## Homo sapiens STEAP4 – Metalloreductase STEAP4

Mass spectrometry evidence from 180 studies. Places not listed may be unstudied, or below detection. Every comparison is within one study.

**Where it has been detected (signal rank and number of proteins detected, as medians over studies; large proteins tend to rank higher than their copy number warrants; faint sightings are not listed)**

- cervical squamous cell carcinoma cells: no. 400 of 6300 (1 study)
- synovial fibroblasts: no. 460 of 6000 (1 study)
- organotypic epidermis: no. 500 of 6700 (1 study)
- thoracic aorta: no. 560 of 6800 (1 study)
- olfactory mucosa: no. 450 of 3300 (1 study)
- NCI-H292 cells: no. 660 of 6000 (1 study)
- adrenal medulla: no. 440 of 2400 (1 study)
- temporal artery: no. 620 of 4200 (1 study)
- semen: no. 480 of 1800 (1 study)
- KURAMOCHI cells: no. 840 of 5100 (1 study)
- CaOV3 cells: no. 840 of 5000 (1 study)
- blood neutrophils: no. 800 of 3800 (9 studies, middle half 690 to 1100)
- synovial membrane: no. 1100 of 7000 (1 study)
- sputum: no. 630 of 2200 (2 studies, 600 to 660)
- bronchoalveolar lavage fluid: no. 640 of 1900 (4 studies, 530 to 3200)
- H441 cells: no. 1300 of 7600 (3 studies, 910 to 1800)
- tear fluid: no. 770 of 2700 (6 studies, 540 to 1100)
- adrenal gland: no. 1200 of 6300 (3 studies, 570 to 1200)
- mitral valve: no. 850 of 3000 (1 study)
- myocardium: no. 1200 of 6000 (1 study)
- skin organoid epidermis: no. 1400 of 7100 (1 study)
- sperm: no. 1000 of 3800 (6 studies, 130 to 2400)
- occipital artery: no. 1100 of 4200 (1 study)
- visceral adipose tissue: no. 860 of 2400 (2 studies, 710 to 1000)
- iris: no. 950 of 2800 (1 study)
- prostate tumor orthograft (Homo sapiens with Mus musculus): no. 1000 of 3000 (1 study)
- breast: no. 1400 of 5000 (2 studies, 1300 to 1400)
- ocular surface: no. 800 of 1600 (1 study)
- paraganglioma: no. 1200 of 3500 (1 study)
- aortic valve: no. 1300 of 3800 (1 study)
- articular chondrocytes: no. 1300 of 4000 (2 studies, 450 to 2200)
- OVSAHO cells: no. 1500 of 5000 (1 study)
- ES-2 cells: no. 1500 of 4800 (1 study)
- epidermis: no. 940 of 1900 (1 study)
- femoral artery: no. 1300 of 3600 (1 study)
- neutrophils: no. 1200 of 3100 (4 studies, 880 to 1500)
- trigeminal ganglion: no. 1100 of 2300 (1 study)
- BT-20 cells: no. 1800 of 6000 (2 studies, 1600 to 1900)
- muscle-tendon tissue: no. 1300 of 3000 (1 study)
- subcutaneous adipose tissue: no. 1500 of 3900 (3 studies, 600 to 1500)
- NIH:OVCAR-3 cells: no. 1700 of 4900 (1 study)
- lung: no. 2300 of 8800 (3 studies, 2200 to 4400)
- craniopharyngioma: no. 1400 of 3600 (1 study)
- kidney: no. 1700 of 4800 (2 studies, 1200 to 2100)
- prostate: no. 1200 of 2500 (3 studies, 1000 to 3000)
- honeycomb cyst airway: no. 1500 of 3500 (1 study)
- testis: no. 1100 of 2000 (1 study)
- heart left ventricle: no. 2100 of 6800 (2 studies, 1800 to 2300)
- meninges: no. 1400 of 3100 (1 study)
- placental villi (Homo sapiens with Zika virus): no. 1400 of 3200 (1 study)
- MDA-MB-468 cells: no. 2000 of 6200 (4 studies, 940 to 2700)
- amniotic fluid: no. 1100 of 1800 (1 study)
- JHOC-5 cells: no. 1900 of 5100 (1 study)
- OV81.2 cells: no. 2200 of 7200 (1 study)
- exocrine pancreas: no. 2200 of 6700 (1 study)
- skeletal muscle: no. 1700 of 4200 (3 studies, 1400 to 2900)
- placental villi: no. 1500 of 3200 (1 study)
- pancreatic stroma: no. 2000 of 5300 (1 study)
- MUTZ-3 cells: no. 1800 of 4200 (1 study)
- carotid atherosclerotic plaque: no. 1900 of 4400 (1 study)
- pancreatic islets: no. 2400 of 6900 (1 study)
- MDA-MB-415 cells: no. 1900 of 4000 (1 study)
- skin: no. 1900 of 4200 (6 studies, 1200 to 3200)
- ABC-1 cells: no. 1700 of 3300 (1 study)
- exocrine pancreas parenchyma: no. 2300 of 5900 (1 study)
- liver: no. 2100 of 4900 (15 studies, middle half 1600 to 2400)
- thyroid gland: no. 1900 of 4100 (2 studies, 1400 to 2400)
- urinary bladder: no. 2100 of 4600 (1 study)
- epidermis of skin equivalent: no. 1900 of 3700 (1 study)
- infrarenal aorta: no. 1500 of 2300 (1 study)
- anus: no. 1600 of 2600 (1 study)
- left ventricle: no. 2500 of 5300 (4 studies, 1800 to 3000)
- prostate cancer organoids: no. 2900 of 7100 (1 study)
- soleus muscle: no. 2100 of 3600 (1 study)
- right atrial appendage: no. 2200 of 3900 (1 study)
- heart: no. 2500 of 4300 (2 studies, 1900 to 3000)
- skeletal muscle myotubes: no. 2200 of 3300 (1 study)
- nasal mucosa: no. 2500 of 4000 (1 study)
- pleura: no. 2900 of 5500 (1 study)
- HPAF-II cells: no. 2800 of 4900 (1 study)
- interventricular septum: no. 3000 of 5400 (1 study)
- gingival fibroblasts (Homo sapiens with Human alphaherpesvirus 1): no. 2900 of 5200 (1 study)
- lung tumor: no. 2700 of 4100 (2 studies, 2400 to 2900)
- bile duct: no. 2900 of 4600 (1 study)
- liver metastasis: no. 3600 of 7000 (1 study)
- liver spheroids: no. 3400 of 5900 (1 study)
- melanoma: no. 3800 of 7300 (1 study)
- left atrium: no. 3300 of 5300 (1 study)
- head and neck squamous cell carcinoma tumor: no. 4400 of 9200 (1 study)
- kidney cortex: no. 3600 of 6200 (1 study)
- OV231 cells: no. 3900 of 7200 (1 study)
- OVCAR-3 cells: no. 4000 of 7300 (1 study)
- pancreatic tumor: no. 4100 of 7600 (1 study)
- right atrium: no. 3500 of 5300 (1 study)
- colon: no. 3800 of 5800 (2 studies, 3200 to 4400)
- metastatic pancreatic ductal adenocarcinoma tumor: no. 4300 of 7000 (1 study)
- LS180 cells: no. 5700 of 11000 (1 study)
- ovarian tumor: no. 4900 of 7700 (2 studies, 3800 to 6000)
- colorectal tumor: no. 5600 of 10000 (1 study)
- 1321N1 cells: no. 7300 of 11000 (1 study)
- Huh7 cells: no. 7600 of 11000 (1 study)

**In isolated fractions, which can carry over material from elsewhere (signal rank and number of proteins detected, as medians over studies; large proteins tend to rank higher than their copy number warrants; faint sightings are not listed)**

- PANC-1 cells, cell surface: no. 71 of 1400 (1 study)
- nasal epithelial cells, mucus: no. 250 of 4000 (1 study)
- MCF10A cells, extracellular vesicles: no. 210 of 2100 (1 study)
- bronchial epithelial cells, mucus: no. 340 of 4000 (1 study)
- HaCaT cells, cell surface: no. 260 of 1100 (1 study)
- saliva, extracellular vesicles: no. 280 of 1100 (1 study)
- ascites, extracellular vesicles: no. 530 of 2900 (1 study)
- amniotic fluid, extracellular vesicles: no. 720 of 3400 (3 studies, 320 to 1400)
- metastatic melanoma tissue, extracellular vesicles: no. 1800 of 6000 (1 study)

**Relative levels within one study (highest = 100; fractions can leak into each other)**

- HCC1954 cells 100, HCC70 cells 60, HCC1187 cells 51, HCC1937 cells 18, down to MCF7 cells 10
- SUM149PT cells 100, BT-20 cells 15, HCC38 cells 7, CAL-51 cells 6, down to MCF7 cells 5
- MDA-MB-468 cells 100, MDA-MB-231 cells 23, HCC1937 cells 11, MDA-MB-453 cells 8, down to HCC1599 cells 7
- stromal vascular fraction 100, white adipose tissue 66, adipocytes 19
- NCI-H1437 cells culture medium 100, NCI-H23 cells culture medium 20

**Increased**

- gefitinib (24 h) vs untreated, both with control siRNA [human A431 epidermoid carcinoma cells]: 1.4x (n=3)
- gefitinib (48 h) vs untreated, both with control siRNA [human A431 epidermoid carcinoma cells]: 2.9x (n=3)
- gefitinib (24 h) vs untreated, both with BCL6 siRNA [human A431 epidermoid carcinoma cells]: 1.4x (n=3)
- gefitinib (48 h) vs untreated, both with BCL6 siRNA [human A431 epidermoid carcinoma cells]: 2.7x (n=3)
- nsp15 K290A EndoU mutant vs wild-type SARS-CoV-2 (72 h) [human stem cell-derived lung alveolar type II epithelial cells]: 1.8x (n=3)
- term vs second trimester gestation [extracellular vesicles isolated from human amniotic fluid]: 15x (n=6)
- osteogenic induction for 14 days vs growth medium (day 0), mock control cells [human ASC/TERT1 adipose-derived mesenchymal stem cells carrying an empty vector]: quantified only in mock day 14 (n=3)
- 7 days storage vs immediate processing, citrate tube [large extracellular vesicles isolated from blood plasma of healthy adults]: quantified only in Citrate 7 d (n=3)
- SARS-CoV infection vs mock, both vehicle-treated [primary normal human bronchial epithelial cells (NHBE) grown in culture]: 3.8x (n=6)
- SARS-CoV-2 infection vs mock, both vehicle-treated [primary normal human bronchial epithelial cells (NHBE) grown in culture]: 4.2x (n=6)
- rosiglitazone vs solvent control [adipocytes differentiated in culture from stromal vascular fraction cells of human subcutaneous adipose tissue]: 5.6x (n=7)
- toxic epidermal necrolysis vs healthy skin [pan-cytokeratin-positive keratinocytes laser-microdissected from FFPE skin biopsies of people]: quantified only in TEN (n=5)
- aneurysm tissue without thrombus vs control aorta [infrarenal abdominal aorta tissue from human adults]: 3.3x (n=5)
- severe alcohol-related hepatitis vs healthy liver [RIPA-soluble protein fraction of human liver tissue]: 2.4x (n=11)
- alcohol-related cirrhosis vs healthy liver [RIPA-soluble protein fraction of human liver tissue]: 2.7x (n=11)
- M1 polarization (LPS + IFN-gamma) vs M2 polarization (IL-4 + IL-13) [in vitro polarized macrophages derived from blood monocytes of healthy donors]: 40x (n=3)
- 2 days after wounding vs 1 day after wounding [full-thickness skin biopsies from leg wounds of healthy older adults]: 1.5x (n=14)
- 7 days after wounding vs 1 day after wounding [full-thickness skin biopsies from leg wounds of healthy older adults]: 1.6x (n=14)
- Sertoli cell only syndrome vs hypospermatogenesis [formalin-fixed paraffin-embedded testis biopsies from men with azoospermia]: 1.7x (n=9)
- 1 nM R1881 for 14 h vs DMSO [human VCaP prostate cancer cells after 2 days in hormone-deprived medium]: 7.4x (n=3)
- 1 nM R1881 for 28 h vs DMSO [human VCaP prostate cancer cells after 2 days in hormone-deprived medium]: 33x (n=3)

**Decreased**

- 22Rv1 prostate cancer cells vs benign RWPE-1 cells, both in MEM [human 22Rv1 prostate cancer cells vs human RWPE-1 benign prostate epithelial cells]: quantified only in RWPE-1 MEM (n=3)
- adrenocortical tumour vs normal adrenal tissue [adrenal gland tissue from children]: 2.4x (n=32)
- triple-negative breast tumor vs matched adjacent non-tumor tissue [surgically resected breast tissue from patients with triple-negative breast cancer]: 4x (n=9)
- DZNep vs vehicle, SARS-CoV infected [primary normal human bronchial epithelial cells (NHBE) grown in culture]: 2.1x (n=6)
- DZNep vs vehicle, SARS-CoV-2 infected [primary normal human bronchial epithelial cells (NHBE) grown in culture]: 2.2x (n=6)
- iPSC 201B7 vs parental dermal fibroblasts [human induced pluripotent stem cells 201B7 vs human dermal fibroblasts HDF1388 in culture]: quantified only in Fibroblasts (n=3)
- aortic valve stenosis vs mitral valve regurgitation [left ventricular myocardial tissue of human adults]: 1.6x (n=17)
- hepatocellular carcinoma tumor vs adjacent non-tumor tissue [liver tissue from patients with hepatocellular carcinoma]: 9.9x (n=124)
- hepatocellular carcinoma tumor vs matched adjacent non-tumor tissue [liver tissue of hepatocellular carcinoma patients]: 9.7x (n=8)
- LNCaP prostate cancer cells vs benign RWPE-1 cells, both in MEM [human LNCaP prostate cancer cells vs human RWPE-1 benign prostate epithelial cells]: 4.8x (n=3)
- squamous cell carcinoma vs adenocarcinoma [early-stage non-small cell lung cancer tumours]: 2.1x (n=32)
- large cell carcinoma vs adenocarcinoma [early-stage non-small cell lung cancer tumours]: 1.7x (n=22)
- large cell neuroendocrine carcinoma vs adenocarcinoma [early-stage non-small cell lung cancer tumours]: 2.2x (n=10)
- PC3 prostate cancer cells vs benign RWPE-1 cells, both in MEM [human PC3 prostate cancer cells vs human RWPE-1 benign prostate epithelial cells]: 30x (n=3)
- KSFM vs MEM culture medium in RWPE-1 cells [human RWPE-1 benign prostate epithelial cells]: 1.5x (n=3)

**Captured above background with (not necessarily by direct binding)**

- biotin vs no biotin in MyrPalm-BirA* cells [streptavidin pull-downs from human cells expressing MyrPalm-BirA*]: 13x (n=4)
- MyrPalm-BirA* with biotin vs non-targeted BirA* [streptavidin pull-downs from human cells expressing MyrPalm-BirA* vs streptavidin pull-downs from human cells expressing BirA*]: 12x (n=3)
- biotin vs no biotin in MyrPalm-BirA* cells [streptavidin pull-downs from sucrose-gradient fractions of human cells expressing MyrPalm-BirA*]: 16x (n=3)
- MyrPalm-BirA* with biotin vs non-targeted BirA* [streptavidin pull-downs from sucrose-gradient fractions of human cells expressing MyrPalm-BirA* vs streptavidin pull-downs from sucrose-gradient fractions of human cells expressing BirA*]: quantified only in MyrPalm plus biotin (n=2)

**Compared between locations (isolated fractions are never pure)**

- adipocyte-fraction EVs vs stromal vascular fraction EVs [Homo sapiens extracellular vesicles]: 1.9x lower (n=11)
- primary adipocytes vs stromal vascular fraction [Homo sapiens]: 5.3x lower (n=7)
- low-density vs normal-density neutrophils, both from G-CSF-treated donors [Homo sapiens]: 23x lower (n=6)
- low-density vs normal-density neutrophils, both after surgery [Homo sapiens]: 16x lower (n=4)
- fibroblast-like synoviocytes vs mesenchymal stromal cells [Homo sapiens]: 97x higher (n=5)

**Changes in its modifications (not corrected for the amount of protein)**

- K187 ubiquitination (GlyGly on lysine) (Q687X5): serpinc1 overexpression vs control lentivirus [human HepG2 cells stably transduced with lentivirus]: 2.8x higher (n=3)
- K187 ubiquitylation (GlyGly on lysine) (Q687X5): atrial fibrillation vs sinus rhythm [left atrial appendage tissue of patients undergoing cardiac valve surgery]: 2.3x higher (n=3)